# EXPB8 – Expansin-B8 in Oryza sativa [Q10T32]

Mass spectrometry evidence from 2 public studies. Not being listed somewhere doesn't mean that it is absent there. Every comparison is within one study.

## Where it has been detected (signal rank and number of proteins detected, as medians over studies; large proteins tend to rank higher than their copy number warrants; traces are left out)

- anther	no. 1300 of 2000 (1 study)
- leaf	no. 3900 of 7800 (1 study)

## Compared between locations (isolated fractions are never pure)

- seed vs leaf — Oryza sativa — 2.9× lower (n=3)